Galea versus brain extracellular metabolites in mice with S. aureus craniotomy infection, day 3 (HILIC, negative mode)

In this mouse model of post-surgical craniotomy infection, a skull bone flap is removed, coated with Staphylococcus aureus USA300, and put back, so a biofilm forms on the bone. Three days later the galea, the fibrous layer of the scalp over the skull, and the underlying brain were homogenized. The homogenates were spun hard to remove cells, and small molecules in the cleared supernatant were extracted in methanol.

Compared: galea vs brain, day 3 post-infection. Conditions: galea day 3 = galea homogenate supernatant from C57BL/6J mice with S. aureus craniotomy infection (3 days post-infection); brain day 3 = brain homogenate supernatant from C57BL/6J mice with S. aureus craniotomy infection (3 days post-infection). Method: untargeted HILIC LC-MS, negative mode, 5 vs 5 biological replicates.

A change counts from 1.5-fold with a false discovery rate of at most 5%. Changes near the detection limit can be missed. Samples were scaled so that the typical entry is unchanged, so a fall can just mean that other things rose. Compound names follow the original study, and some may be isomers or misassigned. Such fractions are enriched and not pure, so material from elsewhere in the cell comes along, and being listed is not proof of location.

Of 65 compounds tested, 9 were higher and 15 lower in “galea day 3” than in “brain day 3”.

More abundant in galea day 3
metabolite	fold	q
Benzoic acid	3.9×	0.005
Thymine	3.2×	3e-05
O-Phosphoserine	2.9×	3e-06
AMP	2.7×	9e-05
Pentadecanoic acid	2.7×	0.02
Myristoleic acid	2.2×	0.005
Succinic acid	2×	0.04
Hippuric acid	2×	8e-05
Phenylalanine	1.8×	0.0003

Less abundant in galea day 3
compound	fold	q
N-Acetylaspartic acid	36×	2e-08
5-Aminolevulinic acid	33×	3e-06
Uridine	16×	8e-09
Aconitic acid	7.5×	5e-08
Phosphodimethylethanolamine	7.3×	3e-09
Anserine	5.2×	8e-07
CDP-choline	4.1×	4e-07
Arachidonic acid	4×	0.003
Maleic acid	3.8×	2e-08
Glutamine	3×	8e-07
Docosahexaenoic acid	2.8×	0.02
gamma-Glu-Gln	2.5×	3e-06
LPE 20:4	2.5×	0.04
Galactose	1.8×	8e-05
Glutaric acid	1.6×	0.03

The brain side is richer in N-acetylaspartate, a neuronal metabolite, and in the brain-enriched polyunsaturated fatty acids arachidonic acid and docosahexaenoic acid, along with CDP-choline and anserine. This mostly reflects the difference between nervous tissue and infected scalp tissue, not an effect of infection on one side only.